## Rbm14 (RNA-binding protein 14) in Rattus norvegicus [M0R9Q1]

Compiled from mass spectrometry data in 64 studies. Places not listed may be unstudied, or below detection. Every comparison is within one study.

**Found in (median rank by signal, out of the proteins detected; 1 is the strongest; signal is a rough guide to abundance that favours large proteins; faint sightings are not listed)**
heart primordium: rank 300 of 7200 (1 study)
primitive heart tube: rank 390 of 7100 (1 study)
INS-1 cells: rank 370 of 5000 (1 study)
ependymal cells: rank 200 of 1100 (1 study)
INS-1E cells: rank 580 of 6300 (2 studies, 300 to 850)
thymus: rank 520 of 3800 (1 study)
cerebellum molecular layer: rank 690 of 5100 (1 study)
testis: rank 740 of 4400 (2 studies, 580 to 900)
NR8383 cells: rank 970 of 6000 (1 study)
spermatids: rank 850 of 4200 (1 study)
visual cortex: rank 580 of 1900 (1 study)
spermatocytes: rank 920 of 4300 (1 study)
atrial cardiomyocytes: rank 930 of 4400 (1 study)
lung: rank 1100 of 5100 (1 study)
medial amygdala: rank 1000 of 4500 (1 study)
cerebellar white matter: rank 1100 of 4900 (1 study)
RCS cells: rank 960 of 3400 (1 study)
medial prefrontal cortex: rank 1100 of 4500 (1 study)
cortical neurons: rank 980 of 3300 (2 studies, 960 to 1000)
bone marrow mesenchymal stromal cells: rank 1500 of 7300 (1 study)
neurointermediate lobe of pituitary: rank 1500 of 7000 (1 study)
cultured neuronal cells: rank 1400 of 6300 (1 study)
nucleus accumbens: rank 1400 of 5900 (2 studies, 980 to 1800)
submandibular gland: rank 1200 of 4700 (1 study)
ovary: rank 960 of 2400 (1 study)
prostate: rank 1200 of 3900 (1 study)
heart: rank 1500 of 5500 (4 studies, 1200 to 2100)
astrocytes: rank 1200 of 3700 (1 study)
PC12 cells: rank 1300 of 3700 (2 studies, 1000 to 1600)
kidney: rank 1700 of 6200 (4 studies, 1300 to 2600)
cardiomyocyte-neuron co-culture: rank 1100 of 2500 (1 study)
Sertoli cells: rank 1500 of 4400 (1 study)
frontal cortex: rank 1700 of 5800 (2 studies, 1100 to 2300)
brain: rank 1500 of 3600 (4 studies, 1200 to 2000)
liver: rank 1500 of 3600 (8 studies, middle half 1100 to 1800)
trigeminal ganglion: rank 1900 of 4800 (1 study)
skeletal muscle: rank 1600 of 3400 (1 study)
left atrium: rank 2100 of 5600 (1 study)
neocortex: rank 1600 of 3300 (1 study)
hippocampus: rank 1900 of 4600 (8 studies, middle half 1600 to 2200)
right ventricle: rank 2100 of 5300 (1 study)
cardiomyocytes: rank 1800 of 4000 (1 study)
right atrium: rank 2300 of 5700 (1 study)
left ventricle: rank 2200 of 5400 (1 study)
heart left ventricle: rank 2100 of 3400 (3 studies, 2000 to 2200)

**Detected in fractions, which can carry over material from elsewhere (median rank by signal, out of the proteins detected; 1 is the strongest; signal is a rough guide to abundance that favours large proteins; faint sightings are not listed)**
INS-1E cells, nucleus: rank 110 of 9300 (1 study)
forebrain, nucleus: rank 62 of 850 (1 study)
cardiomyocytes, membranes and myofilaments: rank 370 of 1500 (1 study)
liver, microsomes: rank 790 of 5400 (1 study)
L6 myoblasts, membranes: rank 1000 of 6200 (1 study)
INS-1E cells, membranes: rank 1700 of 9300 (1 study)

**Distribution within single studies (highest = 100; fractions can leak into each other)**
testis 100, lung 46, kidney 43, skeletal muscle 25
fractions of INS-1E cells: nucleus 100, whole 7, membranes 3, cytoplasm 1

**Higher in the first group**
1 day of differentiation vs undifferentiated myoblasts, in membrane-enriched fraction of rat L6 myoblast cell line differentiated into myotubes: 1.4-fold (n=3)
3 days of differentiation vs undifferentiated myoblasts, in membrane-enriched fraction of rat L6 myoblast cell line differentiated into myotubes: 1.5-fold (n=3)
7-day myotubes vs undifferentiated myoblasts, in membrane-enriched fraction of rat L6 myoblast cell line differentiated into myotubes: 1.7-fold (n=3)

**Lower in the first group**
cryoapplication spinal cord injury site vs intact (15 h), in spinal cord of adult Sprague-Dawley rats: 2.5-fold (n=2)

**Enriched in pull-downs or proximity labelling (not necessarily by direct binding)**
PDE3A1-mCherry pull-down vs mCherry alone, in RFP-Trap pull-downs from neonatal rat ventricular myocytes: quantified only in PDE3A1 bait (n=3)
PDE3A2-mCherry pull-down vs mCherry alone, in RFP-Trap pull-downs from neonatal rat ventricular myocytes: quantified only in PDE3A2 bait (n=3)

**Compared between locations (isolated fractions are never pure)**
cytoplasm vs total lysate, in Rattus norvegicus INS-1E cells: 18-fold lower (n=3)
membrane fraction vs total lysate, in Rattus norvegicus INS-1E cells: 3-fold lower (n=3)
nucleus vs total lysate, in Rattus norvegicus INS-1E cells: 13-fold higher (n=3)
leg muscle vs kidney, in Rattus norvegicus: 1.6-fold lower (n=4)
testis vs kidney, in Rattus norvegicus: 2.4-fold higher (n=4)
testis vs liver, in Rattus norvegicus: 1.9-fold higher (n=3)

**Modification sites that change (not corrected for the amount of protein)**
S527 phosphorylation (M0R9Q1): hyperosmotic stress vs untreated, in differentiated rat L6 myotubes: 2.1-fold lower (n=3)